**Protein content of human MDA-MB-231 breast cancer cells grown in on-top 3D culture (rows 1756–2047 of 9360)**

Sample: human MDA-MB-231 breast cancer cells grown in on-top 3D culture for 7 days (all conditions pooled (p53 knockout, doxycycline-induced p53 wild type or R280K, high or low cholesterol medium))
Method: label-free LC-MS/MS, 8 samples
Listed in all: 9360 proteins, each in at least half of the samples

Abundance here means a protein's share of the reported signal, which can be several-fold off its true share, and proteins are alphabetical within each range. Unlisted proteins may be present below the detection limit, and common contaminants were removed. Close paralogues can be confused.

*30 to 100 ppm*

| symbol | name |
| --- | --- |
| AARS2 | Alanine--tRNA ligase, mitochondrial |
| ABCF3 | ATP-binding cassette sub-family F member 3 |
| ACAA1 | 3-ketoacyl-CoA thiolase, peroxisomal |
| AJUBA | LIM domain-containing protein ajuba |
| AKAP1 | A-kinase anchor protein 1, mitochondrial |
| AKAP8L | A-kinase anchor protein 8-like |
| AKAP9 | A-kinase anchor protein 9 |
| ALDH16A1 | Aldehyde dehydrogenase family 16 member A1 |
| ALG5 | Dolichyl-phosphate beta-glucosyltransferase |
| ALPP | Alkaline phosphatase, placental type |
| ANP32A | Acidic leucine-rich nuclear phosphoprotein 32 family member A |
| AP2S1 | AP-2 complex subunit sigma |
| ARFIP1 | Arfaptin-1 |
| ARHGAP18 | Rho GTPase-activating protein 18 |
| ARL3 | ADP-ribosylation factor-like protein 3 |
| ATG2B | Autophagy-related protein 2 homolog B |
| ATP1B3 | Sodium/potassium-transporting ATPase subunit beta-3 |
| ATP2C1 | Calcium-transporting ATPase type 2C member 1 |
| ATRX | Transcriptional regulator ATRX |
| AXL | Tyrosine-protein kinase receptor UFO |
| BAD | Bcl2-associated agonist of cell death |
| BAG3 | BAG family molecular chaperone regulator 3 |
| BAX | Apoptosis regulator BAX |
| BCAS2 | Pre-mRNA-splicing factor SPF27 |
| BPHL | Serine hydrolase BPHL |
| BPTF | Nucleosome-remodeling factor subunit BPTF |
| BTAF1 | TATA-binding protein-associated factor 172 |
| BUD31 | Protein BUD31 homolog |
| BZW2 | eIF5-mimic protein 1 |
| CAMK2D | Calcium/calmodulin-dependent protein kinase type II subunit delta |
| CARS2 | Probable cysteine--tRNA ligase, mitochondrial |
| CD74 | HLA class II histocompatibility antigen gamma chain |
| CEPT1 | Choline/ethanolaminephosphotransferase 1 |
| CERS2 | Ceramide synthase 2 |
| CGAS | Cyclic GMP-AMP synthase |
| CHMP3 | Charged multivesicular body protein 3 |
| CHP1 | Calcineurin B homologous protein 1 |
| CKB | Creatine kinase B-type |
| CLIP1 | CAP-Gly domain-containing linker protein 1 |
| CLPTM1L | Lipid scramblase CLPTM1L |
| CLUH | Clustered mitochondria protein homolog |
| CMPK1 | UMP-CMP kinase |
| COL12A1 | Collagen alpha-1(XII) chain |
| COMT | Catechol O-methyltransferase |
| COPS6 | COP9 signalosome complex subunit 6 |
| COX7A2 | Cytochrome c oxidase subunit 7A2, mitochondrial |
| CP | Ceruloplasmin |
| CPT2 | Carnitine O-palmitoyltransferase 2, mitochondrial |
| CRKL | Crk-like protein |
| CRYZ | Quinone oxidoreductase |
| CSNK2A2 | Casein kinase II subunit alpha' |
| CTBP2 | C-terminal-binding protein 2 |
| CTSA | Lysosomal protective protein |
| CUL3 | Cullin-3 |
| CYBRD1 | Plasma membrane ascorbate-dependent reductase CYBRD1 |
| CYC1 | Cytochrome c1, heme protein, mitochondrial |
| DBNL | Drebrin-like protein |
| DCPS | m7GpppX diphosphatase |
| DCXR | L-xylulose reductase |
| DDX54 | ATP-dependent RNA helicase DDX54 |
| DENND4A | C-myc promoter-binding protein |
| DHRS7 | Dehydrogenase/reductase SDR family member 7 |
| DHX8 | ATP-dependent RNA helicase DHX8 |
| DIMT1 | Dimethyladenosine transferase |
| DNMBP | Dynamin-binding protein |
| DOCK9 | Dedicator of cytokinesis protein 9 |
| DPP4 | Dipeptidyl peptidase 4 |
| DPP7 | Dipeptidyl peptidase 2 |
| DPP9 | Dipeptidyl peptidase 9 |
| DPYD | Dihydropyrimidine dehydrogenase [NADP(+)] |
| DRG2 | Developmentally-regulated GTP-binding protein 2 |
| EIF2AK2 | Interferon-induced, double-stranded RNA-activated protein kinase |
| EIF2B4 | Translation initiation factor eIF2B subunit delta |
| EIF4G3 | Eukaryotic translation initiation factor 4 gamma 3 |
| ELAC2 | Zinc phosphodiesterase ELAC protein 2 |
| ELOB | Elongin-B |
| EMC2 | ER membrane protein complex subunit 2 |
| EPB41L1 | Band 4.1-like protein 1 |
| EPB41L2 | Band 4.1-like protein 2 |
| EPS15L1 | Epidermal growth factor receptor substrate 15-like 1 |
| ERCC3 | General transcription and DNA repair factor IIH helicase/translocase subunit XPB |
| EXOC3 | Exocyst complex component 3 |
| EXOC5 | Exocyst complex component 5 |
| EXOSC9 | Exosome complex component RRP45 |
| F3 | Tissue factor |
| FAF1 | FAS-associated factor 1 |
| FHL1 | Four and a half LIM domains protein 1 |
| FHOD1 | FH1/FH2 domain-containing protein 1 |
| FIS1 | Mitochondrial fission 1 protein |
| FTSJ3 | pre-rRNA 2'-O-ribose RNA methyltransferase FTSJ3 |
| FYCO1 | FYVE and coiled-coil domain-containing protein 1 |
| G3BP2 | Ras GTPase-activating protein-binding protein 2 |
| GALC | Galactocerebrosidase |
| GALNT1 | Polypeptide N-acetylgalactosaminyltransferase 1 |
| GAPVD1 | GTPase-activating protein and VPS9 domain-containing protein 1 |
| GBA1 | Lysosomal acid glucosylceramidase |
| GBP2 | Guanylate-binding protein 2 |
| GCLM | Glutamate--cysteine ligase regulatory subunit |
| GEMIN4 | Gem-associated protein 4 |
| GGCT | Gamma-glutamylcyclotransferase |
| GIPC1 | PDZ domain-containing protein GIPC1 |
| GLG1 | Golgi apparatus protein 1 |
| GMDS | GDP-mannose 4,6 dehydratase |
| GNA11 | Guanine nucleotide-binding protein subunit alpha-11 |
| GNA13 | Guanine nucleotide-binding protein subunit alpha-13 |
| GNG12 | Guanine nucleotide-binding protein G(I)/G(S)/G(O) subunit gamma-12 |
| GNL2 | Nucleolar GTP-binding protein 2 |
| GOLGA3 | Golgin subfamily A member 3 |
| GRHPR | Glyoxylate reductase/hydroxypyruvate reductase |
| GRIPAP1 | GRIP1-associated protein 1 |
| GSDME | Gasdermin-E |
| GYS1 | Glycogen [starch] synthase, muscle |
| HDAC2 | Histone deacetylase 2 |
| HK2 | Hexokinase-2 |
| HMGCS1 | Hydroxymethylglutaryl-CoA synthase, cytoplasmic |
| HMOX2 | Heme oxygenase 2 |
| HSPBP1 | Hsp70-binding protein 1 |
| HTRA2 | Serine protease HTRA2, mitochondrial |
| IFI35 | Interferon-induced 35 kDa protein |
| IGF2BP2 | Insulin-like growth factor 2 mRNA-binding protein 2 |
| IQGAP3 | Ras GTPase-activating-like protein IQGAP3 |
| JPT2 | Jupiter microtubule associated homolog 2 |
| KANK2 | KN motif and ankyrin repeat domain-containing protein 2 |
| KCTD12 | BTB/POZ domain-containing protein KCTD12 |
| KDM1A | Lysine-specific histone demethylase 1A |
| KIFBP | KIF-binding protein |
| KLC2 | Kinesin light chain 2 |
| KPNA2 | Importin subunit alpha-1 |
| LARP7 | La-related protein 7 |
| LMAN2L | VIP36-like protein |
| MACROD1 | ADP-ribose glycohydrolase MACROD1 |
| MDC1 | Mediator of DNA damage checkpoint protein 1 |
| MFN2 | Mitofusin-2 |
| MICAL2 | [F-actin]-monooxygenase MICAL2 |
| MRPL11 | Large ribosomal subunit protein uL11m |
| MRPL15 | Large ribosomal subunit protein uL15m |
| MRPL16 | Large ribosomal subunit protein uL16m |
| MRPL18 | Large ribosomal subunit protein uL18m |
| MRPL21 | Large ribosomal subunit protein bL21m |
| MRPL41 | Large ribosomal subunit protein mL41 |
| MRPL43 | Large ribosomal subunit protein mL43 |
| MRPL50 | Large ribosomal subunit protein mL50 |
| MRPS30 | Large ribosomal subunit protein mL65 |
| MRPS31 | Small ribosomal subunit protein mS31 |
| MRPS7 | Small ribosomal subunit protein uS7m |
| MYCBP2 | E3 ubiquitin-protein ligase MYCBP2 |
| MYLK | Myosin light chain kinase, smooth muscle |
| NAXE | NAD(P)H-hydrate epimerase |
| NBAS | NBAS subunit of NRZ tethering complex |
| NCAPG | Condensin complex subunit 3 |
| NDC1 | Nucleoporin NDC1 |
| NDRG1 | Protein NDRG1 |
| NDUFA4 | Cytochrome c oxidase subunit NDUFA4 |
| NEDD8 | Ubiquitin-like protein NEDD8 |
| NHERF2 | Na(+)/H(+) exchange regulatory cofactor NHE-RF2 |
| NHLRC2 | NHL repeat-containing protein 2 |
| NHP2 | H/ACA ribonucleoprotein complex subunit 2 |
| NIBAN1 | Protein Niban 1 |
| NIFK | MKI67 FHA domain-interacting nucleolar phosphoprotein |
| NIPSNAP1 | Protein NipSnap homolog 1 |
| NMI | N-myc-interactor |
| NOL11 | Nucleolar protein 11 |
| NOL6 | Nucleolar protein 6 |
| NOTCH2 | Neurogenic locus notch homolog protein 2 |
| NPC1 | NPC intracellular cholesterol transporter 1 |
| NPM3 | Nucleoplasmin-3 |
| NQO2 | Ribosyldihydronicotinamide dehydrogenase [quinone] |
| NT5DC3 | 5'-nucleotidase domain-containing protein 3 |
| NUFIP2 | FMR1-interacting protein NUFIP2 |
| NUMB | Protein numb homolog |
| NUP35 | Nucleoporin NUP35 |
| NUP43 | Nucleoporin Nup43 |
| NUP50 | Nuclear pore complex protein Nup50 |
| OCRL | Inositol polyphosphate 5-phosphatase OCRL |
| OGA | Protein O-GlcNAcase |
| OGT | UDP-N-acetylglucosamine--peptide N-acetylglucosaminyltransferase 110 kDa subunit |
| P4HA2 | Prolyl 4-hydroxylase subunit alpha-2 |
| PAF1 | RNA polymerase II-associated factor 1 homolog |
| PAFAH1B3 | Platelet-activating factor acetylhydrolase IB subunit alpha1 |
| PAPOLA | Poly(A) polymerase alpha |
| PAPSS1 | Bifunctional 3'-phosphoadenosine 5'-phosphosulfate synthase 1 |
| PAPSS2 | Bifunctional 3'-phosphoadenosine 5'-phosphosulfate synthase 2 |
| PBRM1 | Protein polybromo-1 |
| PCYT2 | Ethanolamine-phosphate cytidylyltransferase |
| PDAP1 | 28 kDa heat- and acid-stable phosphoprotein |
| PDCD10 | Programmed cell death protein 10 |
| PDCD6 | Programmed cell death protein 6 |
| PDHX | Pyruvate dehydrogenase protein X component, mitochondrial |
| PEPD | Xaa-Pro dipeptidase |
| PGAM2 | Phosphoglycerate mutase 2 |
| PHC2 | Polyhomeotic-like protein 2 |
| PI4K2A | Phosphatidylinositol 4-kinase type 2-alpha |
| PLRG1 | Pleiotropic regulator 1 |
| PLXNA1 | Plexin-A1 |
| PMM2 | Phosphomannomutase 2 |
| POLR2H | DNA-directed RNA polymerases I, II, and III subunit RPABC3 |
| POP1 | Ribonucleases P/MRP protein subunit POP1 |
| PPAN | Suppressor of SWI4 1 homolog |
| PPAT | Amidophosphoribosyltransferase |
| PPID | Peptidyl-prolyl cis-trans isomerase D |
| PPP1CC | Serine/threonine-protein phosphatase PP1-gamma catalytic subunit |
| PPP1R18 | Phostensin |
| PPP1R7 | Protein phosphatase 1 regulatory subunit 7 |
| PPP4R3A | Serine/threonine-protein phosphatase 4 regulatory subunit 3A |
| PPWD1 | Peptidylprolyl isomerase domain and WD repeat-containing protein 1 |
| PRKAA1 | 5'-AMP-activated protein kinase catalytic subunit alpha-1 |
| PRKRA | Interferon-inducible double-stranded RNA-dependent protein kinase activator A |
| PSMD9 | 26S proteasome non-ATPase regulatory subunit 9 |
| PTGES2 | Prostaglandin E synthase 2 |
| PTK2B | Protein-tyrosine kinase 2-beta |
| PTPRM | Receptor-type tyrosine-protein phosphatase mu |
| PUM1 | Pumilio homolog 1 |
| QPCTL | Glutaminyl-peptide cyclotransferase-like protein |
| QSOX2 | Sulfhydryl oxidase 2 |
| RAB13 | Ras-related protein Rab-13 |
| RAB1C | Putative Ras-related protein Rab-1C |
| RAB2A | Ras-related protein Rab-2A |
| RAB5A | Ras-related protein Rab-5A |
| RABGGTA | Geranylgeranyl transferase type-2 subunit alpha |
| RAI14 | Ankycorbin |
| RANBP3 | Ran-binding protein 3 |
| RAPH1 | Ras-associated and pleckstrin homology domains-containing protein 1 |
| RFC2 | Replication factor C subunit 2 |
| RFC5 | Replication factor C subunit 5 |
| RMDN3 | Regulator of microtubule dynamics protein 3 |
| ROCK1 | Rho-associated protein kinase 1 |
| RPL31 | Large ribosomal subunit protein eL31 |
| RPS27 | Small ribosomal subunit protein eS27 |
| RRAS2 | Ras-related protein R-Ras2 |
| RRM1 | Ribonucleoside-diphosphate reductase large subunit |
| RRP1 | Ribosomal RNA processing protein 1 homolog A |
| RRP9 | U3 small nucleolar RNA-interacting protein 2 |
| RRS1 | Ribosome biogenesis regulatory protein homolog |
| SEH1L | Nucleoporin SEH1 |
| SEMA3C | Semaphorin-3C |
| SEPHS1 | Selenide, water dikinase 1 |
| SH3GLB1 | Endophilin-B1 |
| SH3KBP1 | SH3 domain-containing kinase-binding protein 1 |
| SLC25A22 | Mitochondrial glutamate carrier 1 |
| SLC37A2 | Glucose-6-phosphate exchanger SLC37A2 |
| SLTM | SAFB-like transcription modulator |
| SMPD4 | Sphingomyelin phosphodiesterase 4 |
| SNRPB2 | U2 small nuclear ribonucleoprotein B'' |
| SNRPC | U1 small nuclear ribonucleoprotein C |
| SNTB2 | Beta-2-syntrophin |
| SNX6 | Sorting nexin-6 |
| SP100 | Nuclear autoantigen Sp-100 |
| SPTBN2 | Spectrin beta chain, non-erythrocytic 2 |
| SRSF10 | Serine/arginine-rich splicing factor 10 |
| STEAP3 | Metalloreductase STEAP3 |
| STX5 | Syntaxin-5 |
| STX7 | Syntaxin-7 |
| SUCLG1 | Succinate--CoA ligase [ADP/GDP-forming] subunit alpha, mitochondrial |
| TFIP11 | Tuftelin-interacting protein 11 |
| THOP1 | Thimet oligopeptidase |
| TIMM8A | Mitochondrial import inner membrane translocase subunit Tim8 A |
| TIMM9 | Mitochondrial import inner membrane translocase subunit Tim9 |
| TM9SF1 | Transmembrane 9 superfamily member 1 |
| TMEM214 | Transmembrane protein 214 |
| TMEM33 | Transmembrane protein 33 |
| TMEM70 | Transmembrane protein 70, mitochondrial |
| TMX2 | Thioredoxin-related transmembrane protein 2 |
| TPM1 | Tropomyosin alpha-1 chain |
| TRA2B | Transformer-2 protein homolog beta |
| TRAPPC8 | Trafficking protein particle complex subunit 8 |
| TRIOBP | TRIO and F-actin-binding protein |
| TSR1 | Pre-rRNA-processing protein TSR1 homolog |
| TTC1 | Tetratricopeptide repeat protein 1 |
| TUBA4A | Tubulin alpha-4A chain |
| TUBB8B | Tubulin beta 8B |
| TUBG1 | Tubulin gamma-1 chain |
| TUBGCP2 | Gamma-tubulin complex component 2 |
| UMPS | Uridine 5'-monophosphate synthase |
| UNC13D | Protein unc-13 homolog D |
| UQCRH | Cytochrome b-c1 complex subunit 6, mitochondrial |
| USP10 | Ubiquitin carboxyl-terminal hydrolase 10 |
| USP15 | Ubiquitin carboxyl-terminal hydrolase 15 |
| UTP15 | U3 small nucleolar RNA-associated protein 15 homolog |
| UTP18 | U3 small nucleolar RNA-associated protein 18 homolog |
| VKORC1L1 | Vitamin K epoxide reductase complex subunit 1-like protein 1 |
| VPS35L | VPS35 endosomal protein-sorting factor-like |
| VRK1 | Serine/threonine-protein kinase VRK1 |
| VSTM2L | V-set and transmembrane domain-containing protein 2-like protein |
| XPNPEP1 | Xaa-Pro aminopeptidase 1 |
| XPOT | Exportin-T |
| YME1L1 | ATP-dependent zinc metalloprotease YME1L1 |
| ZC3H11A | Zinc finger CCCH domain-containing protein 11A |
| ZC3H14 | Zinc finger CCCH domain-containing protein 14 |
| ZC3H15 | Zinc finger CCCH domain-containing protein 15 |
| ZCCHC8 | Zinc finger CCHC domain-containing protein 8 |
| ZMYND8 | MYND-type zinc finger-containing chromatin reader ZMYND8 |
| ZRANB2 | Zinc finger Ran-binding domain-containing protein 2 |